SAUSA300_1003, Uncharacterized protein, Staphylococcus aureus

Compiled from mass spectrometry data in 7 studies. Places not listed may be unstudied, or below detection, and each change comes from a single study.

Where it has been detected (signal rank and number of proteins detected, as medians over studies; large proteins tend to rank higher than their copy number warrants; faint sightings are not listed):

* cultured cells	rank 770 of 1400 (6 studies, 470 to 1000)

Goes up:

* 16 h vs 3 h of growth [secreted proteins from Staphylococcus aureus USA300 LAC cultures grown in TSB]: 1.7-fold (n=4)
* cefazolin (16 µg/mL) vs untreated [Staphylococcus aureus USA300 JE2 cultures in BHI broth]: 2-fold (n=3)

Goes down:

* 6 µM L15 (5 h) vs DMSO [Staphylococcus aureus USA300 Lac (JE2) cells]: 1.9-fold (n=4)
* growth in milk vs growth on bovine serum [Staphylococcus aureus JE2 (MRSA) cultures grown on agar]: 1.8-fold (n=5)